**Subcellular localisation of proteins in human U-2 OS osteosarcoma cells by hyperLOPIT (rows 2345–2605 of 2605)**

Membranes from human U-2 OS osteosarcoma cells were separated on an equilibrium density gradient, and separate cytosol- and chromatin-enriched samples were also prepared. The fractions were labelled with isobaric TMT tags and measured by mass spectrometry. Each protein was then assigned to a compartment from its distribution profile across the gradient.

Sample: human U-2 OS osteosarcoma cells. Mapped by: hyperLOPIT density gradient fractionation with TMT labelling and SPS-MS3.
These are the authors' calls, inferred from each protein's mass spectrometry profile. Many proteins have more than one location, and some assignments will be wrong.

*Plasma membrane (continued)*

| gene | accession | note |
| --- | --- | --- |
| GGT1 | P19440 |  |
| GLIPR1 | P48060 |  |
| GLIPR2 | Q9H4G4 | annotated in UniProt as Golgi |
| GNA11 | P29992 |  |
| GNA13 | Q14344 |  |
| GNAI1 | P63096 |  |
| GNAI3 | P08754 |  |
| GNAO1 | P09471 |  |
| GNAS | P63092 |  |
| GNAZ | P19086 |  |
| GNB1 | P62873 |  |
| GNB2 | P62879 |  |
| GNB4 | Q9HAV0 |  |
| GNG12 | Q9UBI6 |  |
| GNG7 | O60262 |  |
| GOLGA7 | Q7Z5G4 | annotated in UniProt as Golgi |
| GPRIN1 | Q7Z2K8 |  |
| HEG1 | Q9ULI3 |  |
| HLA-B | P01889 |  |
| HLA-C | P10321 |  |
| HRAS | P01112 |  |
| IGF1R | P08069 |  |
| IGLON5 | A6NGN9 |  |
| IGSF3 | O75054 |  |
| IGSF8 | Q969P0 |  |
| IL17RD | Q8NFM7 |  |
| IL1RAP | Q9NPH3 |  |
| IL27RA | Q6UWB1 |  |
| ILDR2 | Q71H61 |  |
| INPP5A | Q14642 |  |
| INSR | P06213 |  |
| ITGA1 | P56199 |  |
| ITGA2 | P17301 |  |
| ITGA3 | P26006 |  |
| ITGA5 | P08648 |  |
| ITGA7 | Q13683 |  |
| ITGAV | P06756 |  |
| ITGB1 | P05556 |  |
| ITGB3 | P05106 |  |
| ITGB4 | P16144 |  |
| ITGB5 | P18084 |  |
| ITGB8 | P26012 |  |
| JAK1 | P23458 | annotated in UniProt as endomembrane system |
| JAM2 | P57087 |  |
| JAM3 | Q9BX67 |  |
| JUP | P14923 |  |
| KIAA1549L | Q6ZVL6 |  |
| KRIT1 | O00522 |  |
| L1CAM | P32004 |  |
| LAT2 | Q9GZY6 |  |
| LGALS3 | P17931 |  |
| LGALS3BP | Q08380 |  |
| LGALS8 | O00214 | annotated in UniProt as cytoplasmic vesicle and cytoplasm |
| LIN7C | Q9NUP9 |  |
| LMTK2 | Q8IWU2 |  |
| LRIG1 | Q96JA1 |  |
| LRIG3 | Q6UXM1 |  |
| LRP6 | O75581 |  |
| LRRC4B | Q9NT99 |  |
| LRRC57 | Q8N9N7 |  |
| LRRC8A | Q8IWT6 |  |
| LRRC8E | Q6NSJ5 |  |
| MBLAC2 | Q68D91 |  |
| MCAM | P43121 |  |
| MELTF | P08582 |  |
| MET | P08581 |  |
| MOXD1 | Q6UVY6 | annotated in UniProt as endoplasmic reticulum |
| MPP2 | Q14168 | annotated in UniProt as cytoplasm and cytoskeleton |
| MPZL1 | O95297 |  |
| MYADM | Q96S97 |  |
| MYORG | Q6NSJ0 | annotated in UniProt as nucleus and endoplasmic reticulum |
| MYRF | Q9Y2G1 | annotated in UniProt as endoplasmic reticulum and nucleus |
| NCAM1 | P13591 |  |
| NECTIN2 | Q92692 |  |
| NECTIN3 | Q9NQS3 |  |
| NF2 | P35240 | annotated in UniProt as cell projection and filopodium membrane |
| NGFR | P08138 |  |
| NHERF1 | O14745 |  |
| NINJ1 | Q92982 |  |
| NOTCH1 | P46531 |  |
| NOTCH2 | Q04721 |  |
| NOTCH3 | Q9UM47 |  |
| NPR2 | P20594 |  |
| NPTN | Q9Y639 |  |
| NRAS | P01111 |  |
| NRP1 | O14786 |  |
| NTM | Q9P121 |  |
| OCLN | Q16625 |  |
| PACSIN3 | Q9UKS6 |  |
| PALM | O75781 |  |
| PALM3 | A6NDB9 |  |
| PALS2 | Q9NZW5 |  |
| PARD6G | Q9BYG4 |  |
| PCNX3 | Q9H6A9 |  |
| PDE10A | Q9Y233 | annotated in UniProt as cytoplasm and cytosol |
| PDGFRA | P16234 |  |
| PDGFRB | P09619 |  |
| PIEZO1 | Q92508 |  |
| PIP5K1A | Q99755 |  |
| PKP2 | Q99959 |  |
| PLAUR | Q03405 |  |
| PLCD3 | Q8N3E9 |  |
| PLD2 | O14939 |  |
| PLEK2 | Q9NYT0 | annotated in UniProt as cell projection and lamellipodium membrane |
| PLXDC2 | Q6UX71 |  |
| PLXNA1 | Q9UIW2 |  |
| PLXNB1 | O43157 |  |
| PLXNB2 | O15031 |  |
| PLXND1 | Q9Y4D7 |  |
| PODXL | O00592 |  |
| POTEF | A5A3E0 | annotated in UniProt as cytoplasm and cell cortex |
| PPP1R16A | Q96I34 |  |
| PRNP | P04156 |  |
| PSEN1 | P49768 |  |
| PTGFRN | Q9P2B2 | annotated in UniProt as endoplasmic reticulum and Golgi |
| PTK7 | Q13308 |  |
| PTPRA | P18433 |  |
| PTPRF | P10586 |  |
| PTPRG | P23470 |  |
| PTPRJ | Q12913 |  |
| PTPRK | Q15262 |  |
| PVR | P15151 |  |
| RAB13 | P51153 |  |
| RAB1A | P62820 | annotated in UniProt as Golgi and endoplasmic reticulum |
| RAB22A | Q9UL26 |  |
| RAB23 | Q9ULC3 |  |
| RAB31 | Q13636 | annotated in UniProt as Golgi and early endosome |
| RAB35 | Q15286 |  |
| RAB43 | Q86YS6 | annotated in UniProt as cytoplasmic vesicle and phagosome |
| RAB5A | P20339 |  |
| RAB5C | P51148 |  |
| RAB8A | P61006 |  |
| RAB8B | Q92930 |  |
| RAB9A | P51151 |  |
| RALA | P11233 |  |
| RALB | P11234 |  |
| RAP1A | P62834 |  |
| RAP1B | P61224 |  |
| RAP2B | P61225 | annotated in UniProt as recycling endosome membrane |
| RELL1 | Q8IUW5 |  |
| RFTN1 | Q14699 |  |
| RHBDF1 | Q96CC6 | annotated in UniProt as endoplasmic reticulum and Golgi |
| RHBDF2 | Q6PJF5 |  |
| RHOB | P62745 |  |
| RHOG | P84095 |  |
| ROBO1 | Q9Y6N7 |  |
| ROR1 | Q01973 |  |
| ROR2 | Q01974 |  |
| RP2 | O75695 |  |
| RRAS | P10301 |  |
| RSPRY1 | Q96DX4 |  |
| SCARA3 | Q6AZY7 | annotated in UniProt as endoplasmic reticulum and Golgi |
| SCARF2 | Q96GP6 |  |
| SDK1 | Q7Z5N4 |  |
| SDK2 | Q58EX2 |  |
| SEMA4C | Q9C0C4 | annotated in UniProt as postsynaptic density membrane and cytoplasmic vesicle |
| SEMA7A | O75326 |  |
| SH3BP4 | Q9P0V3 |  |
| SIRPA | P78324 |  |
| SLC12A2 | P55011 |  |
| SLC12A7 | Q9Y666 |  |
| SLC16A1 | P53985 |  |
| SLC19A1 | P41440 |  |
| SLC1A4 | P43007 |  |
| SLC1A5 | Q15758 |  |
| SLC26A2 | P50443 |  |
| SLC26A6 | Q9BXS9 |  |
| SLC29A1 | Q99808 |  |
| SLC2A1 | P11166 |  |
| SLC2A3 | P11169 |  |
| SLC30A1 | Q9Y6M5 |  |
| SLC39A10 | Q9ULF5 |  |
| SLC3A2 | P08195 |  |
| SLC43A3 | Q8NBI5 |  |
| SLC44A1 | Q8WWI5 |  |
| SLC4A2 | P04920 |  |
| SLC4A7 | Q9Y6M7 |  |
| SLC5A3 | P53794 |  |
| SLC7A11 | Q9UPY5 |  |
| SLC8A2 | Q9UPR5 |  |
| SLITRK6 | Q9H5Y7 |  |
| SMPDL3B | Q92485 |  |
| SNAP23 | O00161 |  |
| SNAP25 | P60880 |  |
| SNX4 | O95219 | annotated in UniProt as early endosome membrane |
| SPECC1 | Q5M775 | annotated in UniProt as nucleus and membrane |
| SPRED2 | Q7Z698 |  |
| SRC | P12931 |  |
| STAM2 | O75886 | annotated in UniProt as cytoplasm and early endosome membrane |
| STX2 | P32856 |  |
| STX3 | Q13277 |  |
| STX4 | Q12846 |  |
| STXBP1 | P61764 | annotated in UniProt as cytoplasm and cytosol |
| STXBP2 | Q15833 |  |
| STXBP3 | O00186 |  |
| STXBP6 | Q8NFX7 | annotated in UniProt as cytoplasm and membrane |
| SVIP | Q8NHG7 |  |
| SYTL4 | Q96C24 |  |
| TENM2 | Q9NT68 |  |
| TENM3 | Q9P273 |  |
| TMEM200A | Q86VY9 |  |
| TMEM237 | Q96Q45 |  |
| TMEM30A | Q9NV96 |  |
| TRPM4 | Q8TD43 |  |
| TSPAN14 | Q8NG11 |  |
| UNC93B1 | Q9H1C4 | annotated in UniProt as endoplasmic reticulum and endosome |
| VAMP5 | O95183 |  |
| VANGL1 | Q8TAA9 |  |
| VANGL2 | Q9ULK5 |  |
| VASN | Q6EMK4 |  |
| YES1 | P07947 |  |
| ZDHHC18 | Q9NUE0 | annotated in UniProt as Golgi |
| ZDHHC5 | Q9C0B5 |  |
| ZDHHC8 | Q9ULC8 | annotated in UniProt as Golgi and mitochondrion |
| ZNRF2 | Q8NHG8 |  |

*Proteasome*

| symbol | protein id | note |
| --- | --- | --- |
| CCT3 | P49368 |  |
| DCTN2 | Q13561 |  |
| DCTN3 | O75935 |  |
| EIF4A1 | P60842 |  |
| HARS1 | P12081 |  |
| IMPDH2 | P12268 |  |
| PAICS | P22234 |  |
| PAPOLA | P51003 |  |
| PSMA1 | P25786 |  |
| PSMA2 | P25787 |  |
| PSMA3 | P25788 |  |
| PSMA4 | P25789 |  |
| PSMA5 | P28066 |  |
| PSMA6 | P60900 |  |
| PSMA7 | O14818 |  |
| PSMB1 | P20618 |  |
| PSMB2 | P49721 |  |
| PSMB3 | P49720 |  |
| PSMB4 | P28070 |  |
| PSMB5 | P28074 |  |
| PSMB6 | P28072 |  |
| PSMB7 | Q99436 |  |
| PSMB8 | P28062 |  |
| PSMC1 | P62191 |  |
| PSMC2 | P35998 |  |
| PSMC3 | P17980 |  |
| PSMC4 | P43686 |  |
| PSMC5 | P62195 |  |
| PSMC6 | P62333 |  |
| PSMD1 | Q99460 |  |
| PSMD11 | O00231 |  |
| PSMD12 | O00232 |  |
| PSMD13 | Q9UNM6 |  |
| PSMD14 | O00487 |  |
| PSMD2 | Q13200 |  |
| PSMD3 | O43242 |  |
| PSMD4 | P55036 |  |
| PSMD6 | Q15008 |  |
| PSMD7 | P51665 |  |
| PSMD8 | P48556 |  |
| PSME4 | Q14997 |  |
| SAMHD1 | Q9Y3Z3 | annotated in UniProt as nucleus and chromosome |
| TP53I3 | Q53FA7 |  |
| UBR4 | Q5T4S7 |  |
| XPO5 | Q9HAV4 |  |
| ZRANB2 | O95218 | annotated in UniProt as nucleus |